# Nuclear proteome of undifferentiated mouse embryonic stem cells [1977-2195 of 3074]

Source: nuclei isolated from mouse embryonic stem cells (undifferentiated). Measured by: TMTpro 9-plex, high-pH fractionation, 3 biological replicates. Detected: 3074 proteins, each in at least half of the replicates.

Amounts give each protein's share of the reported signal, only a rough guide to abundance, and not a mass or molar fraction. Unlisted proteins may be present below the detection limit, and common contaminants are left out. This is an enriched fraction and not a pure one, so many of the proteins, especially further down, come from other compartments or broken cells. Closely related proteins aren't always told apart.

Uncharacterized protein C11orf98 homolog (Q9D937): 43 ppm; Y-box-binding protein 3 (Ybx3) [Q9JKB3]: 43 ppm, usual location: cytoplasm and nucleus; Delta(3,5)-Delta(2,4)-dienoyl-CoA isomerase, mitochondrial (Ech1) [O35459]: 43 ppm, usual location: mitochondrion and peroxisome; INO80 complex subunit D (Ino80d) [Q66JY2]: 43 ppm, usual location: nucleus; Alpha-adducin (Add1) [Q9QYC0]: 43 ppm, usual location: cytoplasm and cytoskeleton; Ribose-phosphate diphosphokinase (Prps1l3) [G3UXL2]: 43 ppm; Eukaryotic translation initiation factor 4E transporter (Eif4enif1) [Q9EST3]: 43 ppm, usual location: cytoplasm and nucleus; WD repeat-containing protein 48 (Wdr48) [Q8BH57]: 43 ppm, usual location: nucleus and cytoplasm; Gamma-tubulin complex component 2 (Tubgcp2) [Q921G8]: 43 ppm, usual location: cytoplasm and cytoskeleton; Integrator complex subunit 2 (Ints2) [Q80UK8]: 43 ppm, usual location: nucleus and cytoplasm; ATP-dependent RNA helicase DDX3Y (Ddx3y) [Q62095]: 43 ppm, usual location: cytoplasm and nucleus.
Arginine/serine-rich protein PNISR (Pnisr) [A2AJT4]: 43 ppm, usual location: nucleus; Protein FAM162A (Fam162a) [Q9D6U8]: 43 ppm, usual location: mitochondrion; Drebrin-like protein (Dbnl) [Q62418]: 43 ppm, usual location: cytoplasm and cytoskeleton; Elongation factor G, mitochondrial (Gfm1) [Q8K0D5]: 43 ppm, usual location: mitochondrion; Protein ECT2 (Ect2) [Q07139]: 43 ppm, usual location: nucleus and cytoplasm; Delta-1-pyrroline-5-carboxylate synthase (Aldh18a1) [Q9Z110]: 43 ppm, usual location: mitochondrion; CDKN1A-interacting zinc finger protein 1 (Ciz1) [A2AN61]: 43 ppm; Homeobox protein OTX2 (Otx2) [D3Z4G2]: 42 ppm; Acyl carrier protein (Ndufab1) [F8WJ64]: 42 ppm; DNA topoisomerase I, mitochondrial (Top1mt) [Q8R4U6]: 42 ppm, usual location: mitochondrion; Mediator of RNA polymerase II transcription subunit 12 (Med12) [A2AGH8]: 42 ppm.
Nuclear receptor coactivator 6 (Ncoa6) [Q5XJV5]: 42 ppm; Transcription regulator protein BACH1 (Bach1) [P97302]: 42 ppm, usual location: nucleus; Ras GTPase-activating protein-binding protein 1 (G3bp1) [P97855]: 42 ppm, usual location: cytoplasm and cytosol; Multiple PDZ domain protein (Mpdz) [Q8VBX6]: 42 ppm, usual location: cell membrane and apical cell membrane; SLIT-ROBO Rho GTPase-activating protein 2 (Srgap2) [Q91Z67]: 42 ppm, usual location: cell membrane and cell projection; Mdm2-binding protein (Mtbp) [Q8BJS8]: 42 ppm; COP9 signalosome complex subunit 1 (Gps1) [Q99LD4]: 42 ppm, usual location: cytoplasm and nucleus; Predicted gene 15446 (Gm15446) [D3Z5Y8]: 42 ppm; NADH dehydrogenase [ubiquinone] 1 alpha subcomplex subunit 7 (Ndufa7) [Q9Z1P6]: 42 ppm, usual location: mitochondrion; Ubiquitin-associated protein 2 (Ubap2) [Q91VX2]: 41 ppm, usual location: nucleus and chromosome; Protein BANP (Banp) [Q8VBU8]: 41 ppm, usual location: nucleus and cytoplasm.
Signal recognition particle subunit SRP72 (Srp72) [E9Q740]: 41 ppm; NADH dehydrogenase [ubiquinone] iron-sulfur protein 3, mitochondrial (Ndufs3) [Q9DCT2]: 41 ppm, usual location: mitochondrion; Centromere protein V (Cenpv) [Q9CXS4]: 41 ppm, usual location: chromosome and centromere; Mitochondrial import inner membrane translocase subunit TIM44 (Timm44) [O35857]: 41 ppm, usual location: mitochondrion; Vacuolar protein sorting-associated protein 35 (Vps35) [Q9EQH3]: 41 ppm, usual location: cytoplasm and membrane; ERI1 exoribonuclease 3 (Eri3) [Q8C460]: 41 ppm; Cytochrome b-c1 complex subunit 2, mitochondrial (Uqcrc2) [Q9DB77]: 41 ppm, usual location: mitochondrion; Mortality factor 4-like protein 2 (Morf4l2) [Q9R0Q4]: 41 ppm, usual location: nucleus; GDNF-inducible zinc finger protein 1 (Gzf1) [Q4VBD9]: 41 ppm, usual location: nucleus and cytoplasm; Supervillin (Svil) [Q8K4L3]: 41 ppm, usual location: cell membrane and cytoplasm; Spindle and centriole-associated protein 1 (Spice1) [Q8C804]: 41 ppm, usual location: cytoplasm and cytoskeleton.
Centrosomal protein 192 (Cep192) [E9Q4Y4]: 41 ppm; Bone marrow stromal antigen 2 (Bst2) [Q8R2Q8]: 41 ppm, usual location: Golgi and cell membrane; Ski-like protein (Skil) [Q60665]: 41 ppm; Zinc finger and BTB domain-containing protein 1 (Zbtb1) [Q91VL9]: 41 ppm, usual location: nucleus and nucleoplasm; Max-binding protein MNT (Mnt) [O08789]: 41 ppm, usual location: nucleus; Transcriptional adapter 3 (Tada3) [Q8R0L9]: 40 ppm, usual location: nucleus; Centrosome-associated protein 350 (Cep350) [E9Q309]: 40 ppm, usual location: cytoplasm and cytoskeleton; NEDD8-conjugating enzyme Ubc12 (Ube2m) [P61082]: 40 ppm; DNA polymerase alpha subunit B (Pola2) [P33611]: 40 ppm, usual location: nucleus; Large ribosomal subunit protein bL12m (Mrpl12) [Q9DB15]: 40 ppm, usual location: mitochondrion; Zinc finger and BTB domain-containing protein 43 (Zbtb43) [Q9DAI4]: 40 ppm, usual location: nucleus.
Nucleolar complex protein 4 homolog (Noc4l) [Q8BHY2]: 40 ppm, usual location: nucleus and nucleolus; Alpha-globin transcription factor CP2 (Tfcp2) [A0A2R8VKI7]: 40 ppm; Rho GTPase-activating protein 5 (Arhgap5) [P97393]: 40 ppm, usual location: cytoplasm and cell membrane; Negative elongation factor A (Nelfa) [Q8BG30]: 40 ppm, usual location: nucleus; Tryptophan--tRNA ligase, cytoplasmic (Wars1) [P32921]: 40 ppm, usual location: cytoplasm; Aspartyl/asparaginyl beta-hydroxylase (Asph) [Q8CBM2]: 40 ppm; Glutaryl-CoA dehydrogenase, mitochondrial (Gcdh) [A0A0A0MQ68]: 40 ppm; E3 ubiquitin-protein transferase MAEA (Maea) [Q4VC33]: 40 ppm, usual location: cytoplasm and nucleus; Mediator of RNA polymerase II transcription subunit 31 (Med31) [Q9CXU1]: 39 ppm, usual location: nucleus; Zinc finger protein 644 (Zfp644) [E9Q624]: 39 ppm; G-patch domain and KOW motifs-containing protein (Gpkow) [Q56A08]: 39 ppm, usual location: nucleus.
Charged multivesicular body protein 4c (Chmp4c) [Q9D7F7]: 39 ppm, usual location: cytoplasm and cytosol; Fumarate hydratase, mitochondrial (Fh) [P97807]: 39 ppm, usual location: mitochondrion and cytoplasm; Trifunctional enzyme subunit beta, mitochondrial (Hadhb) [Q99JY0]: 39 ppm, usual location: mitochondrion and endoplasmic reticulum; Zinc finger protein 58 (Zfp58) [P16372]: 39 ppm, usual location: nucleus; Serine/threonine-protein phosphatase 2A 55 kDa regulatory subunit B alpha isoform (Ppp2r2a) [Q6P1F6]: 39 ppm; 17S U2 SnRNP complex component HTATSF1 (Htatsf1) [Q8BGC0]: 39 ppm, usual location: nucleus and chromosome; Ubiquitin carboxyl-terminal hydrolase 19 (Usp19) [A0A0A6YWX1]: 39 ppm; Engulfment and cell motility protein 2 (Elmo2) [Q8BHL5]: 39 ppm, usual location: cytoplasm and cytosol; Nap1l4 protein (Nap1l4) [B7ZNL2]: 39 ppm; YTH domain-containing family protein 3 (Ythdf3) [Q8BYK6]: 39 ppm, usual location: cytoplasm and cytosol; Zinc finger and BTB domain-containing protein 9 (Zbtb9) [Q8CDC7]: 39 ppm, usual location: nucleus.
Tubulin polymerization-promoting protein family member 3 (Tppp3) [Q9CRB6]: 39 ppm, usual location: cytoplasm and cytoskeleton; E3 ubiquitin/ISG15 ligase TRIM25 (Trim25) [Q5SU71]: 39 ppm; Centromere protein P (Cenpp) [Q9CZ92]: 39 ppm, usual location: nucleus and chromosome; Chromobox protein homolog 2 (Cbx2) [P30658]: 39 ppm, usual location: nucleus and chromosome; Rho GTPase-activating protein 35 (Arhgap35) [Q91YM2]: 39 ppm, usual location: cytoplasm and cytoskeleton; N(6)-adenosine-methyltransferase non-catalytic subunit METTL14 (Mettl14) [Q3UIK4]: 39 ppm, usual location: nucleus; Zinc finger protein ZPR1 (Zpr1) [Q62384]: 38 ppm, usual location: nucleus and cytoplasm; NKAP domain-containing 1 (Nkapd1) [E9PUQ3]: 38 ppm; Transforming acidic coiled-coil-containing protein 1 (Tacc1) [Q6Y685]: 38 ppm, usual location: cytoplasm and nucleus; Prefoldin subunit 6 (Pfdn6) [G3UYF9]: 38 ppm; Bifunctional methylenetetrahydrofolate dehydrogenase/cyclohydrolase, mitochondrial (Mthfd2) [P18155]: 38 ppm, usual location: mitochondrion.
Small nuclear ribonucleoprotein Sm D1 (Snrpd1) [P62315]: 38 ppm, usual location: cytoplasm and cytosol; cAMP-dependent protein kinase type I-alpha regulatory subunit (Prkar1a) [Q9DBC7]: 38 ppm, usual location: cell membrane; D-3-phosphoglycerate dehydrogenase (Phgdh) [Q61753]: 38 ppm; Mitochondrial proton/calcium exchanger protein (Letm1) [Q9Z2I0]: 38 ppm, usual location: mitochondrion; RNA-binding motif protein 6 (Rbm6) [Q3ULB0]: 38 ppm; Transcription factor 3 (Tcf7l1) [A1A550]: 38 ppm; EF-hand domain-containing protein D2 (Efhd2) [Q9D8Y0]: 37 ppm, usual location: membrane raft; Mediator of RNA polymerase II transcription subunit 27 (Med27) [Q9DB40]: 37 ppm, usual location: nucleus; Signal transducer and activator of transcription 3 (Stat3) [P42227]: 37 ppm, usual location: cytoplasm and nucleus; Predicted gene 10130 (Gm10130) [A0A571BEN2]: 37 ppm; cAMP-regulated phosphoprotein 19 (Arpp19) [E9Q827]: 37 ppm.
Ubiquitin-conjugating enzyme E2 D3 (Ube2d3) [P61079]: 37 ppm, usual location: cell membrane and endosome membrane; BRD4-interacting chromatin-remodeling complex-associated protein-like (Bicral) [Q8CHH5]: 37 ppm; Serine/threonine-protein kinase 4 (Stk4) [Q9JI11]: 37 ppm, usual location: cytoplasm and nucleus; Transcription factor E2-alpha (Tcf3) [E9PVV1]: 37 ppm; Ras suppressor protein 1 (Rsu1) [Q01730]: 37 ppm; Thioredoxin-like protein 1 (Txnl1) [A0A498WGD8]: 37 ppm; Coiled-coil-helix-coiled-coil-helix domain-containing protein 2 (Chchd2) [Q9D1L0]: 37 ppm, usual location: nucleus and mitochondrion; DET1- and DDB1-associated protein 1 (Dda1) [Q9D9Z5]: 37 ppm; RNA-binding protein Musashi homolog 1 (Msi1) [Q61474]: 37 ppm, usual location: cytoplasm and nucleus; ATP-dependent Clp protease ATP-binding subunit clpX-like, mitochondrial (Clpx) [Q6P8N8]: 37 ppm; Cullin-7 (Cul7) [Q8VE73]: 37 ppm, usual location: cytoplasm and cytoskeleton.
Fermitin family homolog 2 (Fermt2) [Q8CIB5]: 37 ppm, usual location: cytoplasm and cell cortex; Platelet-activating factor acetylhydrolase IB subunit beta (Pafah1b1) [P63005]: 37 ppm, usual location: cytoplasm and cytoskeleton; Lef1 protein (Lef1) [Q8BGZ9]: 37 ppm; Grainyhead-like protein 2 homolog (Grhl2) [Q8K5C0]: 37 ppm, usual location: nucleus and membrane; Cadherin-1 (Cdh1) [A0A0R4IZW5]: 37 ppm; Transportin-2 (Tnpo2) [E9PV58]: 37 ppm; Small ribosomal subunit protein bS6m (Mrps6) [P58064]: 37 ppm, usual location: mitochondrion; Adenylyl cyclase-associated protein 1 (Cap1) [P40124]: 36 ppm, usual location: cell membrane; Ras-related protein Rab-35 (Rab35) [Q6PHN9]: 36 ppm, usual location: cell membrane and membrane; COP9 signalosome complex subunit 3 (Cops3) [O88543]: 36 ppm, usual location: cytoplasm and nucleus; Ribonuclease H2 subunit A (Rnaseh2a) [Q9CWY8]: 36 ppm, usual location: nucleus.
Sister chromatid cohesion protein DCC1 (Dscc1) [D3YVY9]: 36 ppm; Peroxiredoxin-2 (Prdx2) [Q61171]: 36 ppm, usual location: cytoplasm; FMR1-interacting protein NUFIP2 (Nufip2) [Q5F2E7]: 36 ppm, usual location: nucleus and cytoplasm; Ankyrin repeat domain-containing protein 17 (Ankrd17) [E9Q804]: 36 ppm; Nonsense-mediated mRNA decay factor SMG7 (Smg7) [Q5RJH6]: 36 ppm, usual location: cytoplasm and nucleus; Origin recognition complex subunit 6 (Orc6) [Q66JV6]: 36 ppm; Heat shock protein 75 kDa, mitochondrial (Trap1) [Q9CQN1]: 36 ppm, usual location: mitochondrion; Very-long-chain 3-oxoacyl-CoA reductase (Hsd17b12) [O70503]: 36 ppm, usual location: endoplasmic reticulum; E3 ubiquitin-protein ligase SHPRH (Shprh) [Q7TPQ3]: 36 ppm; AP-1 complex subunit beta-1 (Ap1b1) [O35643]: 36 ppm, usual location: cytoplasmic vesicle and clathrin-coated vesicle membrane; Homeobox protein PKNOX2 (Pknox2) [Q8BG99]: 36 ppm, usual location: nucleus.
Vesicular integral-membrane protein VIP36 (Lman2) [Q9DBH5]: 36 ppm, usual location: Golgi; GTP-binding protein SAR1a (Sar1a) [Q99JZ4]: 35 ppm; HAUS augmin-like complex subunit 8 (Haus8) [Q99L00]: 35 ppm, usual location: cytoplasm and cytoskeleton; Replication protein A 32 kDa subunit (Rpa2) [Q62193]: 35 ppm, usual location: nucleus and pml body; Lactoylglutathione lyase (Glo1) [Q9CPU0]: 35 ppm; TATA box-binding protein-associated factor RNA polymerase I subunit D (Taf1d) [Q9D4V4]: 35 ppm, usual location: nucleus; Protein capicua homolog (Cic) [Q924A2]: 35 ppm, usual location: nucleus; Large ribosomal subunit protein uL11m (Mrpl11) [Q9CQF0]: 35 ppm, usual location: mitochondrion; Transforming acidic coiled-coil-containing protein 3 (Tacc3) [Q9JJ11]: 35 ppm, usual location: cytoplasm and cytoskeleton; Homer protein homolog 1 (Homer1) [E9Q0I7]: 35 ppm; Ubiquitin-ribosomal protein eL40 fusion protein (Uba52) [P62984]: 35 ppm, usual location: cytoplasm and nucleus.
DNA replication factor Cdt1 (Cdt1) [Q8R4E9]: 35 ppm, usual location: nucleus and chromosome; Zinc finger protein 687 (Znf687) [Q9D2D7]: 35 ppm, usual location: cytoplasm and nucleus; Importin-7 (Ipo7) [Q9EPL8]: 35 ppm, usual location: cytoplasm and nucleus; Zinc finger protein 263 (Znf263) [Q8CF60]: 35 ppm, usual location: nucleus; Glutaredoxin-3 (Glrx3) [Q9CQM9]: 35 ppm, usual location: cytoplasm and cytosol; Developmental pluripotency-associated protein 2 (Dppa2) [Q9CWH0]: 35 ppm, usual location: nucleus; 60S ribosomal export protein NMD3 (Nmd3) [Q99L48]: 35 ppm, usual location: cytoplasm and nucleus; Rab11 family-interacting protein 1 (Rab11fip1) [A0A1B0GRJ0]: 34 ppm; AN1-type zinc finger protein 1 (Zfand1) [Q8BFR6]: 34 ppm, usual location: cytoplasm and stress granule; PMS1 homolog 1, mismatch repair system component (Pms1) [Q8K119]: 34 ppm; ETS translocation variant 1 (Etv1) [Q8CCR6]: 34 ppm.
26S proteasome non-ATPase regulatory subunit 3 (Psmd3) [P14685]: 34 ppm; Zinc finger protein 930 (Zfp930) [F6YAM1]: 34 ppm; C-terminal-binding protein 1 (Ctbp1) [A0A0J9YU62]: 34 ppm; Serine/threonine-protein phosphatase 2A 56 kDa regulatory subunit (Ppp2r5d) [Q91V89]: 34 ppm; RNA-binding protein 42 (Rbm42) [Q91V81]: 34 ppm, usual location: nucleus and cytoplasm; V-type proton ATPase subunit C 1 (Atp6v1c1) [Q9Z1G3]: 34 ppm, usual location: cytoplasmic vesicle and secretory vesicle; Centrosomal protein of 63 kDa (Cep63) [U5KVR9]: 34 ppm; Zinc finger CCHC-type and RNA-binding motif-containing protein 1 (Zcrb1) [Q9CZ96]: 34 ppm, usual location: nucleus and nucleoplasm; Succinate dehydrogenase [ubiquinone] flavoprotein subunit, mitochondrial (Sdha) [Q8K2B3]: 34 ppm, usual location: mitochondrion; PHD and RING finger domain-containing protein 1 (Phrf1) [A6H619]: 34 ppm; Cdc42-interacting protein 4 (Trip10) [Q8CJ53]: 34 ppm, usual location: cytoplasm and cytoskeleton.
Notchless protein homolog 1 (Nle1) [Q8VEJ4]: 34 ppm, usual location: nucleus and nucleolus; Trimethylguanosine synthase (Tgs1) [Q923W1]: 34 ppm, usual location: cytoplasm and nucleus; CDGSH iron-sulfur domain-containing protein 1 (Cisd1) [Q91WS0]: 34 ppm, usual location: mitochondrion; Protein pelota homolog (Pelo) [Q80X73]: 34 ppm, usual location: cytoplasm; Kinetochore protein Spc25 (Spc25) [Q3UA16]: 34 ppm, usual location: nucleus and chromosome; Myeloid-derived growth factor (Mydgf) [Q9CPT4]: 33 ppm, usual location: secreted and endoplasmic reticulum; Malate dehydrogenase, cytoplasmic (Mdh1) [P14152]: 33 ppm, usual location: cytoplasm and cytosol; Small ribosomal subunit protein uS9m (Mrps9) [Q9D7N3]: 33 ppm, usual location: mitochondrion; G2/M phase-specific E3 ubiquitin-protein ligase (G2e3) [E9Q7C2]: 33 ppm; Signal recognition particle 9 kDa protein (Srp9) [P49962]: 33 ppm, usual location: cytoplasm; Host cell factor 2 (Hcfc2) [Q9D968]: 33 ppm, usual location: cytoplasm and nucleus.
DNA-directed RNA polymerase III subunit RPC4 (Polr3d) [Q91WD1]: 33 ppm, usual location: nucleus; RNA polymerase II subunit A C-terminal domain phosphatase SSU72 (Ssu72) [Q9CY97]: 33 ppm, usual location: nucleus and cytoplasm; Cellular tumor antigen p53 (Tp53) [P02340]: 33 ppm, usual location: cytoplasm and nucleus; Serine/threonine-protein kinase OSR1 (Oxsr1) [Q6P9R2]: 33 ppm, usual location: cytoplasm; 182 kDa tankyrase-1-binding protein (Tnks1bp1) [P58871]: 33 ppm, usual location: nucleus and cytoplasm; DNA-binding protein RFX7 (Rfx7) [F8VPJ6]: 33 ppm, usual location: nucleus; Dynamin-1-like protein (Dnm1l) [Q8K1M6]: 33 ppm, usual location: cytoplasm and cytosol; [Histone H4]-lysine(20) N-methyltransferase (Kmt5a) [A0A0G2JFK5]: 33 ppm; Leucine zipper protein 1 (Luzp1) [Q8R4U7]: 33 ppm, usual location: cytoplasm and cytoskeleton; Protein lin-28 homolog B (Lin28b) [Q45KJ6]: 33 ppm, usual location: nucleus and nucleolus; Sorbin and SH3 domain-containing protein 1 (Sorbs1) [Q62417]: 33 ppm, usual location: cell junction and adherens junction.
UHRF1 (ICBP90)-binding protein 1 (Uhrf1bp1) [B2KF50]: 33 ppm; p53 and DNA damage-regulated protein 1 (Pdrg1) [P59048]: 33 ppm, usual location: cytoplasm; A-kinase anchor protein 17B (Akap17b) [A2A3V1]: 33 ppm, usual location: nucleus; Polypyrimidine tract-binding protein 3 (Ptbp3) [G3UXA6]: 33 ppm; Methylcytosine dioxygenase TET2 (Tet2) [Q4JK59]: 33 ppm, usual location: nucleus and chromosome; Malignant T-cell-amplified sequence 1 (Mcts1) [Q9DB27]: 33 ppm, usual location: cytoplasm; Cytochrome c oxidase assembly factor 7 (Coa7) [Q921H9]: 33 ppm, usual location: mitochondrion; Cold-inducible RNA-binding protein (Cirbp) [P60824]: 33 ppm, usual location: nucleus and nucleoplasm; Zinc finger and BTB domain-containing 40 (Zbtb40) [Q6PCS8]: 33 ppm; Unconventional myosin-IXb (Myo9b) [E9QKV6]: 33 ppm; BAG family molecular chaperone regulator 4 (Bag4) [Q8CI61]: 33 ppm, usual location: cytoplasm.
Calumenin (Calu) [O35887]: 32 ppm, usual location: endoplasmic reticulum and Golgi; Krueppel-like factor 8 (Klf8) [Q8BLM0]: 32 ppm, usual location: nucleus; Tripartite motif-containing protein 26 (Trim26) [B8JJ56]: 32 ppm; Wee1-like protein kinase (Wee1) [P47810]: 32 ppm, usual location: nucleus; RNA helicase (Dhx16) [G3X8X0]: 32 ppm; Ribonuclease P protein subunit p29 (Pop4) [Q9CR08]: 32 ppm, usual location: nucleus and nucleolus; Pre-mRNA-splicing factor 18 (Prpf18) [Q8BM39]: 32 ppm, usual location: nucleus; Zinc finger protein 512B (Zfp512b) [B7ZCR6]: 32 ppm; Cyclin-T1 (Ccnt1) [Q9QWV9]: 32 ppm, usual location: nucleus; Centrosome-associated protein CEP250 (Cep250) [A3KGJ7]: 32 ppm; Coatomer subunit alpha (Copa) [Q8CIE6]: 32 ppm, usual location: cytoplasm and Golgi.
Signal-induced proliferation-associated 1-like protein 2 (Sipa1l2) [Q80TE4]: 32 ppm; Aprataxin (Aptx) [Q7TQC5]: 32 ppm, usual location: nucleus and nucleoplasm; H1 histone family, member X (H1f10) [Q80ZM5]: 32 ppm; Protein PRRC2A (Prrc2a) [Q7TSC1]: 32 ppm, usual location: cytoplasm and nucleus; Protein canopy homolog 3 (Cnpy3) [Q9DAU1]: 32 ppm, usual location: endoplasmic reticulum; Upstream stimulatory factor 2 (Usf2) [E9PXC2]: 32 ppm; Nuclear distribution protein nudE homolog 1 (Nde1) [Q9CZA6]: 32 ppm, usual location: cytoplasm and cytoskeleton; Nucleolar and spindle-associated protein 1 (Nusap1) [Q9ERH4]: 32 ppm, usual location: cytoplasm and nucleus; Phosphatidylinositol-binding clathrin assembly protein (Picalm) [Q7M6Y3]: 32 ppm, usual location: cell membrane and membrane; Non-structural maintenance of chromosomes element 1 homolog (Nsmce1) [A0A0R4J0C0]: 32 ppm.